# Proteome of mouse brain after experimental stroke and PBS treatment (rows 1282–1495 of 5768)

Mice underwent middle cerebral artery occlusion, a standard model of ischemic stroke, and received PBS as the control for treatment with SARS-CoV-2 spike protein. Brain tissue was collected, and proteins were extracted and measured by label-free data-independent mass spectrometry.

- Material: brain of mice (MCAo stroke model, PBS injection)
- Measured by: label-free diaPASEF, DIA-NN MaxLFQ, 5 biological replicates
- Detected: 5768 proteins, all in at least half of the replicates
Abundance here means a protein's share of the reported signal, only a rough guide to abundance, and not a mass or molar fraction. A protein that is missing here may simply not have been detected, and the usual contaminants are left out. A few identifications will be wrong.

| Rank | Gene name | Name | Share (%) | Found in |
| --- | --- | --- | --- | --- |
| 1282 | Inf2 | Inverted formin-2 | 0.015 | 5/5 |
| 1283 | Ube3a | Ubiquitin-protein ligase E3A | 0.015 | 5/5 |
| 1284 | Col4a3 | Collagen alpha-3(IV) chain | 0.015 | 4/5 |
| 1285 | Tom1l2 | TOM1-like protein 2 | 0.015 | 5/5 |
| 1286 | Ttl | Tubulin--tyrosine ligase | 0.014 | 5/5 |
| 1287 | Cyrib | CYFIP-related Rac1 interactor B | 0.014 | 5/5 |
| 1288 | Nme3 | Nucleoside diphosphate kinase 3 | 0.014 | 5/5 |
| 1289 | Rapgef2 | Rap guanine nucleotide exchange factor 2 | 0.014 | 5/5 |
| 1290 | Sh2d5 | SH2 domain-containing protein 5 | 0.014 | 5/5 |
| 1291 | Slc7a14 | Solute carrier family 7 member 14 | 0.014 | 5/5 |
| 1292 | Prrt3 | Proline-rich transmembrane protein 3 | 0.014 | 5/5 |
| 1293 | Nit2 | Omega-amidase NIT2 | 0.014 | 5/5 |
| 1294 | Lxn | Latexin | 0.014 | 5/5 |
| 1295 | Kpna4/Kpna3 | Importin subunit alpha-3 | 0.014 | 5/5 |
| 1296 | Setd7 | Histone-lysine N-methyltransferase SETD7 | 0.014 | 5/5 |
| 1297 | Pik3ap1 | Phosphoinositide 3-kinase adapter protein 1 | 0.014 | 5/5 |
| 1298 | Mtfp1 | Mitochondrial fission process protein 1 | 0.014 | 5/5 |
| 1299 | Mcu | Calcium uniporter protein, mitochondrial | 0.014 | 5/5 |
| 1300 | Aspa | Aspartoacylase | 0.014 | 5/5 |
| 1301 | Nampt | Nicotinamide phosphoribosyltransferase | 0.014 | 5/5 |
| 1302 | Asphd2 | Aspartate beta-hydroxylase domain-containing protein 2 | 0.014 | 5/5 |
| 1303 | Etf1 | Eukaryotic peptide chain release factor subunit 1 | 0.014 | 5/5 |
| 1304 | Prkar1b | cAMP-dependent protein kinase type I-beta regulatory subunit | 0.014 | 5/5 |
| 1305 | Pals2 | Protein PALS2 | 0.014 | 5/5 |
| 1306 | Sptb | Spectrin beta chain, erythrocytic | 0.014 | 5/5 |
| 1307 | Zc2hc1a | Zinc finger C2HC domain-containing protein 1A | 0.014 | 5/5 |
| 1308 | Srgap2 | SLIT-ROBO Rho GTPase-activating protein 2 | 0.014 | 5/5 |
| 1309 | Cntfr | Ciliary neurotrophic factor receptor subunit alpha | 0.014 | 5/5 |
| 1310 | Prkcd | Protein kinase C delta type | 0.014 | 5/5 |
| 1311 | Fubp1 | Far upstream element-binding protein 1 | 0.014 | 5/5 |
| 1312 | Vac14 | Protein VAC14 homolog | 0.014 | 5/5 |
| 1313 | Slc17a6 | Vesicular glutamate transporter 2 | 0.014 | 5/5 |
| 1314 | Ggt7 | Glutathione hydrolase 7 | 0.014 | 5/5 |
| 1315 | Atpaf1 | ATP synthase mitochondrial F1 complex assembly factor 1 | 0.014 | 5/5 |
| 1316 | Rpl32 | Large ribosomal subunit protein eL32 | 0.014 | 5/5 |
| 1317 | Edc3 | Enhancer of mRNA-decapping protein 3 | 0.014 | 5/5 |
| 1318 | Agrn | Agrin | 0.014 | 5/5 |
| 1319 | Enpp6 | Glycerophosphocholine cholinephosphodiesterase ENPP6 | 0.014 | 5/5 |
| 1320 | Usp14 | Ubiquitin carboxyl-terminal hydrolase 14 | 0.014 | 5/5 |
| 1321 | Lrrc59 | Leucine-rich repeat-containing protein 59 | 0.014 | 5/5 |
| 1322 | Erp29 | Endoplasmic reticulum resident protein 29 | 0.014 | 5/5 |
| 1323 | Rpl9 | Large ribosomal subunit protein uL6 | 0.014 | 5/5 |
| 1324 | Atad1 | Outer mitochondrial transmembrane helix translocase | 0.014 | 5/5 |
| 1325 | Btf3l4 | Transcription factor BTF3 homolog 4 | 0.014 | 5/5 |
| 1326 | Gmps | GMP synthase [glutamine-hydrolyzing] | 0.014 | 5/5 |
| 1327 | Csnk2a2 | Casein kinase II subunit alpha' | 0.014 | 5/5 |
| 1328 | Pspc1 | Paraspeckle component 1 | 0.014 | 5/5 |
| 1329 | Ppfia3 | Liprin-alpha-3 | 0.014 | 5/5 |
| 1330 | Me1 | NADP-dependent malic enzyme | 0.014 | 5/5 |
| 1331 | Dock3 | Dedicator of cytokinesis protein 3 | 0.014 | 5/5 |
| 1332 | Coq9 | Ubiquinone biosynthesis protein COQ9, mitochondrial | 0.014 | 5/5 |
| 1333 | Prep | Prolyl endopeptidase | 0.014 | 5/5 |
| 1334 | Mboat7 | Membrane-bound acylglycerophosphatidylinositol O-acyltransferase MBOAT7 | 0.014 | 5/5 |
| 1335 | Cnrip1 | CB1 cannabinoid receptor-interacting protein 1 | 0.014 | 5/5 |
| 1336 | Ccdc177 | Coiled-coil domain-containing protein 177 | 0.014 | 5/5 |
| 1337 | Plxna1 | Plexin-A1 | 0.014 | 5/5 |
| 1338 | Apoo | MICOS complex subunit Mic26 | 0.014 | 5/5 |
| 1339 | Epm2aip1 | EPM2A-interacting protein 1 | 0.014 | 5/5 |
| 1340 | Mthfd1 | C-1-tetrahydrofolate synthase, cytoplasmic | 0.014 | 5/5 |
| 1341 | Lgi3 | Leucine-rich repeat LGI family member 3 | 0.014 | 5/5 |
| 1342 | Ykt6 | Synaptobrevin homolog YKT6 | 0.014 | 5/5 |
| 1343 | Pvalb | Parvalbumin alpha | 0.014 | 5/5 |
| 1344 | Eef1b | Elongation factor 1-beta | 0.014 | 5/5 |
| 1345 | Itpr1 | Inositol 1,4,5-trisphosphate-gated calcium channel ITPR1 | 0.014 | 5/5 |
| 1346 | Nt5c2 | Cytosolic purine 5'-nucleotidase | 0.014 | 5/5 |
| 1347 | Acsbg1 | Long-chain-fatty-acid--CoA ligase ACSBG1 | 0.014 | 5/5 |
| 1348 | Acsl3 | Fatty acid CoA ligase Acsl3 | 0.014 | 5/5 |
| 1349 | Timm9 | Mitochondrial import inner membrane translocase subunit Tim9 | 0.014 | 5/5 |
| 1350 | Psmb7 | Proteasome subunit beta type-7 | 0.014 | 5/5 |
| 1351 | Rheb | GTP-binding protein Rheb | 0.014 | 5/5 |
| 1352 | Lsm12 | Protein LSM12 | 0.014 | 5/5 |
| 1353 | Fam162a | Protein FAM162A | 0.014 | 5/5 |
| 1354 | Magoh/Magohb | Protein mago nashi homolog | 0.014 | 5/5 |
| 1355 | Ubxn2b | UBX domain-containing protein 2B | 0.014 | 5/5 |
| 1356 | Abr | Active breakpoint cluster region-related protein | 0.014 | 5/5 |
| 1357 | Grm5 | Metabotropic glutamate receptor 5 | 0.014 | 5/5 |
| 1358 | Ndufv3 | NADH dehydrogenase [ubiquinone] flavoprotein 3, mitochondrial | 0.014 | 5/5 |
| 1359 | Syne1 | Nesprin-1 | 0.014 | 5/5 |
| 1360 | Stk39 | STE20/SPS1-related proline-alanine-rich protein kinase | 0.014 | 5/5 |
| 1361 | Apba2 | Amyloid-beta A4 precursor protein-binding family A member 2 | 0.014 | 5/5 |
| 1362 | Cops5 | COP9 signalosome complex subunit 5 | 0.014 | 5/5 |
| 1363 | Hibch | 3-hydroxyisobutyryl-CoA hydrolase, mitochondrial | 0.014 | 5/5 |
| 1364 | Ahsa1 | Activator of 90 kDa heat shock protein ATPase homolog 1 | 0.014 | 5/5 |
| 1365 | Suox | Sulfite oxidase, mitochondrial | 0.014 | 5/5 |
| 1366 | Psd | PH and SEC7 domain-containing protein 1 | 0.013 | 5/5 |
| 1367 | Snph | Syntaphilin | 0.013 | 5/5 |
| 1368 | Mapre2 | Microtubule-associated protein RP/EB family member 2 | 0.013 | 5/5 |
| 1369 | R3hdm2 | R3H domain-containing protein 2 | 0.013 | 5/5 |
| 1370 | Wnk2 | Serine/threonine-protein kinase WNK2 | 0.013 | 5/5 |
| 1371 | Rab3b | Ras-related protein Rab-3B | 0.013 | 5/5 |
| 1372 | Aifm1 | Apoptosis-inducing factor 1, mitochondrial | 0.013 | 5/5 |
| 1373 | Itsn1 | Intersectin-1 | 0.013 | 5/5 |
| 1374 | Hmgcs1 | Hydroxymethylglutaryl-CoA synthase, cytoplasmic | 0.013 | 5/5 |
| 1375 | Ephx1 | Epoxide hydrolase 1 | 0.013 | 5/5 |
| 1376 | Tsr2 | Pre-rRNA-processing protein TSR2 homolog | 0.013 | 5/5 |
| 1377 | Plekha5 | Pleckstrin homology domain containing, family A member 5 | 0.013 | 5/5 |
| 1378 | Shisa7 | Protein shisa-7 | 0.013 | 5/5 |
| 1379 | Ddx17 | Probable ATP-dependent RNA helicase DDX17 | 0.013 | 5/5 |
| 1380 | Lrrc47 | Leucine-rich repeat-containing protein 47 | 0.013 | 5/5 |
| 1381 | Armt1 | Damage-control phosphatase ARMT1 | 0.013 | 5/5 |
| 1382 | Eif1a/Eif1ax | Eukaryotic translation initiation factor 1A | 0.013 | 5/5 |
| 1383 | Atp5mk | ATP synthase F(0) complex subunit k, mitochondrial | 0.013 | 5/5 |
| 1384 | Vps52 | Vacuolar protein sorting-associated protein 52 homolog | 0.013 | 5/5 |
| 1385 | Xpo1 | Exportin-1 | 0.013 | 5/5 |
| 1386 | Hgs | Hepatocyte growth factor-regulated tyrosine kinase substrate | 0.013 | 5/5 |
| 1387 | Eif5b | Eukaryotic translation initiation factor 5B | 0.013 | 5/5 |
| 1388 | Ppfia2 | Liprin-alpha-2 | 0.013 | 5/5 |
| 1389 | Cyb5r1 | NADH-cytochrome b5 reductase 1 | 0.013 | 5/5 |
| 1390 | Pde1b | Dual specificity calcium/calmodulin-dependent 3',5'-cyclic nucleotide phosphodiesterase 1B | 0.013 | 5/5 |
| 1391 | Eea1 | Early endosome antigen 1 | 0.013 | 5/5 |
| 1392 | Hspa2 | Heat shock-related 70 kDa protein 2 | 0.013 | 5/5 |
| 1393 | Grk2 | Beta-adrenergic receptor kinase 1 | 0.013 | 5/5 |
| 1394 | Trim28 | Transcription intermediary factor 1-beta | 0.013 | 5/5 |
| 1395 | Erp44 | Endoplasmic reticulum resident protein 44 | 0.013 | 5/5 |
| 1396 | Sf3b1 | Splicing factor 3B subunit 1 | 0.013 | 5/5 |
| 1397 | Rcn2 | Reticulocalbin-2 | 0.013 | 5/5 |
| 1398 | Ube2d2b | Ubiquitin-conjugating enzyme E2 D2B | 0.013 | 5/5 |
| 1399 | Gprin1 | G protein-regulated inducer of neurite outgrowth 1 | 0.013 | 5/5 |
| 1400 | Rpl24 | Large ribosomal subunit protein eL24 | 0.013 | 5/5 |
| 1401 | Mogs | Mannosyl-oligosaccharide glucosidase | 0.013 | 5/5 |
| 1402 | Ssr4 | Translocon-associated protein subunit delta | 0.013 | 5/5 |
| 1403 | Rab11fip5 | Rab11 family-interacting protein 5 | 0.013 | 5/5 |
| 1404 | H2bc26/H2bu2 | Histone H2B type 3-B | 0.013 | 5/5 |
| 1405 | Plscr3 | Phospholipid scramblase 3 | 0.013 | 5/5 |
| 1406 | Enoph1 | Enolase-phosphatase E1 | 0.013 | 5/5 |
| 1407 | Fbxo2 | F-box only protein 2 | 0.013 | 5/5 |
| 1408 | Rpl36a | Large ribosomal subunit protein eL42 | 0.013 | 5/5 |
| 1409 | Dlgap2 | Disks large-associated protein 2 | 0.013 | 5/5 |
| 1410 | Slc24a4 | Sodium/potassium/calcium exchanger 4 | 0.013 | 5/5 |
| 1411 | Hapln4 | Hyaluronan and proteoglycan link protein 4 | 0.013 | 5/5 |
| 1412 | Atp12a | Potassium-transporting ATPase alpha chain 2 | 0.013 | 4/5 |
| 1413 | Yme1l1 | ATP-dependent zinc metalloprotease YME1L1 | 0.013 | 5/5 |
| 1414 | Ivd | Isovaleryl-CoA dehydrogenase, mitochondrial | 0.013 | 5/5 |
| 1415 | Gabra1 | Gamma-aminobutyric acid receptor subunit alpha-1 | 0.013 | 5/5 |
| 1416 | Kif5b | Kinesin-1 heavy chain | 0.013 | 5/5 |
| 1417 | Tmed10 | Transmembrane emp24 domain-containing protein 10 | 0.013 | 5/5 |
| 1418 | Cyria | CYFIP-related Rac1 interactor A | 0.013 | 5/5 |
| 1419 | Strn4 | Striatin-4 | 0.013 | 5/5 |
| 1420 | Abca3 | Phospholipid-transporting ATPase ABCA3 | 0.013 | 5/5 |
| 1421 | Pgd | 6-phosphogluconate dehydrogenase, decarboxylating | 0.013 | 5/5 |
| 1422 | Abcb7 | Iron-sulfur clusters transporter ABCB7, mitochondrial | 0.013 | 5/5 |
| 1423 | Psmd5 | 26S proteasome non-ATPase regulatory subunit 5 | 0.013 | 5/5 |
| 1424 | Psmc2 | 26S proteasome regulatory subunit 7 | 0.013 | 5/5 |
| 1425 | Pdk2 | [Pyruvate dehydrogenase (acetyl-transferring)] kinase isozyme 2, mitochondrial | 0.013 | 5/5 |
| 1426 | Gapvd1 | GTPase-activating protein and VPS9 domain-containing protein 1 | 0.013 | 5/5 |
| 1427 | RO60 | RNA-binding protein Ro60 | 0.013 | 5/5 |
| 1428 | Mecp2 | Methyl-CpG-binding protein 2 | 0.013 | 5/5 |
| 1429 | Trim32 | E3 ubiquitin-protein ligase TRIM32 | 0.013 | 5/5 |
| 1430 | Hdgf | Hepatoma-derived growth factor | 0.013 | 5/5 |
| 1431 | Tubb2b | Tubulin beta-2B chain | 0.013 | 5/5 |
| 1432 | Sptbn4 | Spectrin beta chain | 0.013 | 5/5 |
| 1433 | Polr2a | DNA-directed RNA polymerase II subunit RPB1 | 0.013 | 5/5 |
| 1434 | Syn3 | Synapsin-3 | 0.013 | 5/5 |
| 1435 | Mark1 | Serine/threonine-protein kinase MARK1 | 0.013 | 5/5 |
| 1436 | Copa | Coatomer subunit alpha | 0.013 | 5/5 |
| 1437 | Eif3l | Eukaryotic translation initiation factor 3 subunit L | 0.013 | 5/5 |
| 1438 | Scfd2 | Sec1 family domain-containing protein 2 | 0.013 | 5/5 |
| 1439 | Sin3a | Paired amphipathic helix protein Sin3a | 0.013 | 5/5 |
| 1440 | Msn | Moesin | 0.013 | 5/5 |
| 1441 | Rab18 | Ras-related protein Rab-18 | 0.013 | 5/5 |
| 1442 | Mtor | Serine/threonine-protein kinase mTOR | 0.013 | 5/5 |
| 1443 | Rbm39 | RNA-binding protein 39 | 0.013 | 5/5 |
| 1444 | Plppr4 | Phospholipid phosphatase-related protein type 4 | 0.013 | 5/5 |
| 1445 | Clu | Clusterin | 0.013 | 5/5 |
| 1446 | Calcoco1 | Calcium-binding and coiled-coil domain-containing protein 1 | 0.013 | 5/5 |
| 1447 | Dpp3 | Dipeptidyl peptidase 3 | 0.013 | 5/5 |
| 1448 | Mcts1 | Malignant T-cell-amplified sequence 1 | 0.013 | 5/5 |
| 1449 | Dctn3 | Dynactin subunit 3 | 0.013 | 5/5 |
| 1450 | Islr2 | Immunoglobulin superfamily containing leucine-rich repeat protein 2 | 0.013 | 5/5 |
| 1451 | Copb2 | Coatomer subunit beta' | 0.013 | 5/5 |
| 1452 | Eif3i | Eukaryotic translation initiation factor 3 subunit I | 0.013 | 5/5 |
| 1453 | Araf | Serine/threonine-protein kinase A-Raf | 0.013 | 5/5 |
| 1454 | Pick1 | PRKCA-binding protein | 0.013 | 5/5 |
| 1455 | Csnk1a1 | Casein kinase I isoform alpha | 0.013 | 5/5 |
| 1456 | Fgf12 | Fibroblast growth factor 12 | 0.013 | 5/5 |
| 1457 | Pdk3 | [Pyruvate dehydrogenase (acetyl-transferring)] kinase isozyme 3, mitochondrial | 0.013 | 5/5 |
| 1458 | Cadps2 | Calcium-dependent secretion activator 2 | 0.013 | 5/5 |
| 1459 | Ap1g1 | AP-1 complex subunit gamma-1 | 0.012 | 5/5 |
| 1460 | Camk4 | Calcium/calmodulin-dependent protein kinase type IV | 0.012 | 5/5 |
| 1461 | Magi2 | Membrane-associated guanylate kinase, WW and PDZ domain-containing protein 2 | 0.012 | 5/5 |
| 1462 | Scn2a | Sodium channel protein type 2 subunit alpha | 0.012 | 5/5 |
| 1463 | Hars1 | Histidine--tRNA ligase, cytoplasmic | 0.012 | 5/5 |
| 1464 | Nmral1 | NmrA-like family domain-containing protein 1 | 0.012 | 5/5 |
| 1465 | Ampd2 | AMP deaminase 2 | 0.012 | 5/5 |
| 1466 | Eif4b | Eukaryotic translation initiation factor 4B | 0.012 | 5/5 |
| 1467 | Apoa1 | Apolipoprotein A-I | 0.012 | 5/5 |
| 1468 | Myh14 | Myosin-14 | 0.012 | 5/5 |
| 1469 | Dtymk | Thymidylate kinase | 0.012 | 5/5 |
| 1470 | Nckipsd | NCK-interacting protein with SH3 domain | 0.012 | 5/5 |
| 1471 | Mrpl24 | Large ribosomal subunit protein uL24m | 0.012 | 5/5 |
| 1472 | Ktn1 | Kinectin | 0.012 | 5/5 |
| 1473 | Mtmr1 | Phosphatidylinositol-3-phosphate phosphatase MTMR1 | 0.012 | 5/5 |
| 1474 | Stx16 | Syntaxin-16 | 0.012 | 5/5 |
| 1475 | Ntrk2 | BDNF/NT-3 growth factors receptor | 0.012 | 5/5 |
| 1476 | Snx3 | Sorting nexin-3 | 0.012 | 5/5 |
| 1477 | Abcg2 | Broad substrate specificity ATP-binding cassette transporter ABCG2 | 0.012 | 5/5 |
| 1478 | Dgkz | Diacylglycerol kinase zeta | 0.012 | 5/5 |
| 1479 | Txnrd1 | Thioredoxin reductase 1, cytoplasmic | 0.012 | 5/5 |
| 1480 | Mark2 | Serine/threonine-protein kinase MARK2 | 0.012 | 5/5 |
| 1481 | Nudt3 | Diphosphoinositol polyphosphate phosphohydrolase 1 | 0.012 | 5/5 |
| 1482 | Hnrnpul2 | Heterogeneous nuclear ribonucleoprotein U-like protein 2 | 0.012 | 5/5 |
| 1483 | Isoc2a | Isochorismatase domain-containing protein 2A | 0.012 | 5/5 |
| 1484 | Sqstm1 | Sequestosome-1 | 0.012 | 5/5 |
| 1485 | Adcy2 | Adenylate cyclase type 2 | 0.012 | 5/5 |
| 1486 | Rnf112 | RING finger protein 112 | 0.012 | 5/5 |
| 1487 | Adcy1 | Adenylate cyclase type 1 | 0.012 | 5/5 |
| 1488 | Ppm1e | Protein phosphatase 1E | 0.012 | 5/5 |
| 1489 | Tln2 | Talin-2 | 0.012 | 5/5 |
| 1490 | Uqcrh | Cytochrome b-c1 complex subunit 6, mitochondrial | 0.012 | 5/5 |
| 1491 | Sec14l2 | SEC14-like protein 2 | 0.012 | 5/5 |
| 1492 | Sez6l2 | Seizure 6-like protein 2 | 0.012 | 5/5 |
| 1493 | Nt5c | 5'(3')-deoxyribonucleotidase, cytosolic type | 0.012 | 5/5 |
| 1494 | Rdh14 | Retinol dehydrogenase 14 | 0.012 | 5/5 |
| 1495 | Serbp1 | SERPINE1 mRNA-binding protein 1 | 0.012 | 5/5 |